## ftsE (Cell division ATP-binding protein FtsE), Bacillus subtilis

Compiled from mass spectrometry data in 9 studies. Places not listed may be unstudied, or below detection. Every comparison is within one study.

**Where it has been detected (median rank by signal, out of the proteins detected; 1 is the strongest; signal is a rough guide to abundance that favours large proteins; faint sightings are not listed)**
cultured cells [no. 480 of 1700 (6 studies, 350 to 590)]
pellicle biofilm [no. 710 of 2500 (1 study)]
spores [no. 880 of 1800 (1 study)]

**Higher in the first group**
75 g/L surfactin (10 min) vs untreated — Bacillus subtilis strain 168 (KM0) cells grown in mineral salt medium — 2.5× (n=3)

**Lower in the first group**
3% ethanol (60 min) vs untreated, in stressosome deletion strain — Bacillus subtilis PY79 cells with clean deletion of rsbRA-rsbS and all other stressosome components — 1.5× (n=3)
transition phase vs late exponential phase, wild type — Bacillus subtilis 168 cells grown in LB — 1.6× (n=4)